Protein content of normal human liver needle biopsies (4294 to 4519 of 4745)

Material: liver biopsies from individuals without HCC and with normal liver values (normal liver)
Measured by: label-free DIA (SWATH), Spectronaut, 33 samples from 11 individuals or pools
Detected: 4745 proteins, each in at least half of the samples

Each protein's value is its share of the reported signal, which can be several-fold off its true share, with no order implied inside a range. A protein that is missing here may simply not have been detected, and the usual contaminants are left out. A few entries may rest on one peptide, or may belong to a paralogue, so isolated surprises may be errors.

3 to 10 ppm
ABHD12 – Lysophosphatidylserine lipase ABHD12
ACTN3 – Alpha-actinin-3
AGAP3 – Arf-GAP with GTPase, ANK repeat and PH domain-containing protein 3
AKAP13 – A-kinase anchor protein 13
AKAP8 – A-kinase anchor protein 8
ALG3 – Dol-P-Man:Man(5)GlcNAc(2)-PP-Dol alpha-1,3-mannosyltransferase
AP5S1 – AP-5 complex subunit sigma-1
APP – Amyloid-beta precursor protein
ARAP2 – Arf-GAP with Rho-GAP domain, ANK repeat and PH domain-containing protein 2
ARHGAP12 – Rho GTPase-activating protein 12
ARHGAP25 – Rho GTPase-activating protein 25
ARHGEF40 – Rho guanine nucleotide exchange factor 40
ASPA – Aspartoacylase
ATRN – Attractin
BAG1 – BAG family molecular chaperone regulator 1
BCAT2 – Branched-chain-amino-acid aminotransferase, mitochondrial
BORCS6 – BLOC-1-related complex subunit 6
BRCC3 – Lys-63-specific deubiquitinase BRCC36
C1RL – Complement C1r subcomponent-like protein
C4BPB – C4b-binding protein beta chain
CAMK2G – Calcium/calmodulin-dependent protein kinase type II subunit gamma
CAP2 – Adenylyl cyclase-associated protein 2
CBFB – Core-binding factor subunit beta
CDK5 – Cyclin-dependent kinase 5
CDKN2AIP – CDKN2A-interacting protein
CFAP20 – Cilia- and flagella-associated protein 20
CHCHD5 – Coiled-coil-helix-coiled-coil-helix domain-containing protein 5
CHERP – Calcium homeostasis endoplasmic reticulum protein
CHLSN – Protein cholesin
CHMP3 – Charged multivesicular body protein 3
CLASP2 – CLIP-associating protein 2
CLC – Galectin-10
CMTR1 – Cap-specific mRNA (nucleoside-2'-O-)-methyltransferase 1
CNOT11 – CCR4-NOT transcription complex subunit 11
CNRIP1 – CB1 cannabinoid receptor-interacting protein 1
CNST – Consortin
COBL – Protein cordon-bleu
COPS7B – COP9 signalosome complex subunit 7b
CPSF4 – Cleavage and polyadenylation specificity factor subunit 4
CRBN – Protein cereblon
CRNKL1 – Crooked neck-like protein 1
CTDSPL2 – CTD small phosphatase-like protein 2
CWF19L1 – CWF19-like protein 1
DDX24 – ATP-dependent RNA helicase DDX24
DDX27 – Probable ATP-dependent RNA helicase DDX27
DDX3Y – ATP-dependent RNA helicase DDX3Y
DENND4C – DENN domain-containing protein 4C
DHX16 – Pre-mRNA-splicing factor ATP-dependent RNA helicase DHX16
DHX38 – Pre-mRNA-splicing factor ATP-dependent RNA helicase PRP16
DMXL1 – DmX-like protein 1
DNAJC1 – DnaJ homolog subfamily C member 1
DOCK1 – Dedicator of cytokinesis protein 1
DST – Dystonin
EFR3A – Protein EFR3 homolog A
ELP2 – Elongator complex protein 2
EPM2AIP1 – EPM2A-interacting protein 1
ERBB2 – Receptor tyrosine-protein kinase erbB-2
ERO1B – ERO1-like protein beta
EXOSC1 – Exosome complex component CSL4
EXOSC8 – Exosome complex component RRP43
EXOSC9 – Exosome complex component RRP45
F10 – Coagulation factor X
F13A1 – Coagulation factor XIII A chain
FBH1 – F-box DNA helicase 1
FBXL8 – F-box/LRR-repeat protein 8
FBXO2 – F-box only protein 2
FBXO6 – F-box only protein 6
FHL2 – Four and a half LIM domains protein 2
FLRT2 – Leucine-rich repeat transmembrane protein FLRT2
FLVCR2 – Choline/ethanolamine transporter FLVCR2
FMR1 – Fragile X messenger ribonucleoprotein 1
FTSJ3 – pre-rRNA 2'-O-ribose RNA methyltransferase FTSJ3
GAK – Cyclin-G-associated kinase
GDF5 – Growth/differentiation factor 5
GNAQ – Guanine nucleotide-binding protein G(q) subunit alpha
GPKOW – G-patch domain and KOW motifs-containing protein
GPN1 – GPN-loop GTPase 1
GSK3B – Glycogen synthase kinase-3 beta
GXYLT1 – Glucoside xylosyltransferase 1
HAX1 – HCLS1-associated protein X-1
HIP1R – Huntingtin-interacting protein 1-related protein
HLA-DQA2 – HLA class II histocompatibility antigen, DQ alpha 2 chain
HSPB6 – Heat shock protein beta-6
ITGA2B – Integrin alpha-IIb
ITGAM – Integrin alpha-M
KCTD21 – BTB/POZ domain-containing protein KCTD21
KRR1 – KRR1 small subunit processome component homolog
LARP7 – La-related protein 7
LLGL1 – Lethal(2) giant larvae protein homolog 1
LPCAT2 – Lysophosphatidylcholine acyltransferase 2
LRSAM1 – E3 ubiquitin-protein ligase LRSAM1
LSM1 – U6 snRNA-associated Sm-like protein LSm1
MANBAL – Protein MANBAL
MAPK9 – Mitogen-activated protein kinase 9
MAPRE3 – Microtubule-associated protein RP/EB family member 3
MBLAC2 – Acyl-coenzyme A thioesterase MBLAC2
MCM3 – DNA replication licensing factor MCM3
MEAK7 – MTOR-associated protein MEAK7
MIOS – GATOR2 complex protein MIOS
MISP3 – Uncharacterized protein MISP3
MLF2 – Myeloid leukemia factor 2
MLIP – Muscular LMNA-interacting protein
MMRN2 – Multimerin-2
MMTAG2 – Multiple myeloma tumor-associated protein 2
MOB4 – MOB-like protein phocein
MRPL14 – Large ribosomal subunit protein uL14m
MRPL16 – Large ribosomal subunit protein uL16m
MRPL2 – Large ribosomal subunit protein uL2m
MRPL28 – Large ribosomal subunit protein bL28m
MRPL30 – Large ribosomal subunit protein uL30m
MRPL43 – Large ribosomal subunit protein mL43
MRPL55 – Large ribosomal subunit protein mL55
MRPL9 – Large ribosomal subunit protein bL9m
MRPS11 – Small ribosomal subunit protein uS11m
MRPS31 – Small ribosomal subunit protein mS31
MTA3 – Metastasis-associated protein MTA3
MYO1F – Unconventional myosin-If
MYORG – Myogenesis-regulating glycosidase
NAT10 – RNA cytidine acetyltransferase
NCBP1 – Nuclear cap-binding protein subunit 1
NGEF – Ephexin-1
NKIRAS2 – NF-kappa-B inhibitor-interacting Ras-like protein 2
NOC2L – Nucleolar complex protein 2 homolog
NOL3 – Nucleolar protein 3
NR2C2AP – Nuclear receptor 2C2-associated protein
NRCAM – Neuronal cell adhesion molecule
NUP133 – Nuclear pore complex protein Nup133
NUP54 – Nucleoporin p54
NUP85 – Nuclear pore complex protein Nup85
OGFOD2 – 2-oxoglutarate and iron-dependent oxygenase domain-containing protein 2
OXLD1 – Oxidoreductase-like domain-containing protein 1
PARS2 – Probable proline--tRNA ligase, mitochondrial
PAXBP1 – PAX3- and PAX7-binding protein 1
PCGF6 – Polycomb group RING finger protein 6
PCM1 – Pericentriolar material 1 protein
PELP1 – Proline-, glutamic acid- and leucine-rich protein 1
PES1 – Pescadillo homolog
PEX16 – Peroxisomal membrane protein PEX16
PEX6 – Peroxisomal ATPase PEX6
PGGT1B – Geranylgeranyl transferase type-1 subunit beta
PIK3R4 – Phosphoinositide 3-kinase regulatory subunit 4
PLBD2 – Putative phospholipase B-like 2
PLCD1 – 1-phosphatidylinositol 4,5-bisphosphate phosphodiesterase delta-1
PLOD1 – Procollagen-lysine,2-oxoglutarate 5-dioxygenase 1
PNPLA8 – Calcium-independent phospholipase A2-gamma
POFUT2 – GDP-fucose protein O-fucosyltransferase 2
POLR2G – DNA-directed RNA polymerase II subunit RPB7
PPP1R21 – Protein phosphatase 1 regulatory subunit 21
PPP1R8 – Nuclear inhibitor of protein phosphatase 1
PPP2R1B – Serine/threonine-protein phosphatase 2A 65 kDa regulatory subunit A beta isoform
PSTPIP2 – Proline-serine-threonine phosphatase-interacting protein 2
PTGIS – Prostacyclin synthase
PTPN3 – Tyrosine-protein phosphatase non-receptor type 3
PXMP4 – Peroxisomal membrane protein 4
RAB3GAP1 – Rab3 GTPase-activating protein catalytic subunit
RANBP6 – Ran-binding protein 6
RAPGEF6 – Rap guanine nucleotide exchange factor 6
RASSF4 – Ras association domain-containing protein 4
RCN2 – Reticulocalbin-2
RELCH – RAB11-binding protein RELCH
RFC3 – Replication factor C subunit 3
RHBDD1 – Rhomboid-related protein 4
RIC8A – Chaperone Ric-8A
RIGI – Antiviral innate immune response receptor RIG-I
RPS6KA2 – Ribosomal protein S6 kinase alpha-2
RRP8 – Ribosomal RNA-processing protein 8
S100P – Protein S100-P
SCAF11 – Protein SCAF11
SCOC – Short coiled-coil protein
SERINC1 – Serine incorporator 1
SETD3 – Actin-histidine N-methyltransferase
SFXN4 – Sideroflexin-4
SLC30A10 – Calcium/manganese antiporter SLC30A10
SLC35B2 – Adenosine 3'-phospho 5'-phosphosulfate transporter 1
SLFN11 – Schlafen family member 11
SMOC1 – SPARC-related modular calcium-binding protein 1
SNX30 – Sorting nexin-30
SPHK2 – Sphingosine kinase 2
SPP2 – Secreted phosphoprotein 24
SSU72 – RNA polymerase II subunit A C-terminal domain phosphatase SSU72
STK10 – Serine/threonine-protein kinase 10
STK38 – Serine/threonine-protein kinase 38
STRN3 – Striatin-3
SURF6 – Surfeit locus protein 6
SUSD2 – Sushi domain-containing protein 2
SVIL – Supervillin
SYNPO – Synaptopodin
SYNPO2 – Synaptopodin-2
TAP2 – Antigen peptide transporter 2
TBC1D4 – TBC1 domain family member 4
TCEAL3 – Transcription elongation factor A protein-like 3
TES – Testin
TFB2M – Dimethyladenosine transferase 2, mitochondrial
TFPI – Tissue factor pathway inhibitor
THOC6 – THO complex subunit 6
TIGAR – Fructose-2,6-bisphosphatase TIGAR
TLN2 – Talin-2
TMTC3 – Protein O-mannosyl-transferase TMTC3
TMX3 – Protein disulfide-isomerase TMX3
TNFAIP2 – Tumor necrosis factor alpha-induced protein 2
TPRKB – EKC/KEOPS complex subunit TPRKB
TRAPPC13 – Trafficking protein particle complex subunit 13
TRAPPC6B – Trafficking protein particle complex subunit 6B
TRIM56 – E3 ubiquitin-protein ligase TRIM56
TSR1 – Pre-rRNA-processing protein TSR1 homolog
TUT7 – Terminal uridylyltransferase 7
UBAC1 – Ubiquitin-associated domain-containing protein 1
UBE2G1 – Ubiquitin-conjugating enzyme E2 G1
UBE2H – Ubiquitin-conjugating enzyme E2 H
UBE2J1 – Ubiquitin-conjugating enzyme E2 J1
UBR2 – E3 ubiquitin-protein ligase UBR2
VMP1 – Vacuole membrane protein 1
VPS16 – Vacuolar protein sorting-associated protein 16 homolog
VPS18 – Vacuolar protein sorting-associated protein 18 homolog
WASH6P – WAS protein family homolog 6
WNK1 – Serine/threonine-protein kinase WNK1
WWP1 – NEDD4-like E3 ubiquitin-protein ligase WWP1
XPC – DNA repair protein complementing XP-C cells
YIPF5 – Protein YIPF5
YLPM1 – YLP motif-containing protein 1
YTHDF2 – YTH domain-containing family protein 2
ZC3H7B – Zinc finger CCCH domain-containing protein 7B
ZGPAT – Zinc finger CCCH-type with G patch domain-containing protein
ZNF557 – Zinc finger protein 557
ZNF598 – E3 ubiquitin-protein ligase ZNF598
ZNF787 – Zinc finger protein 787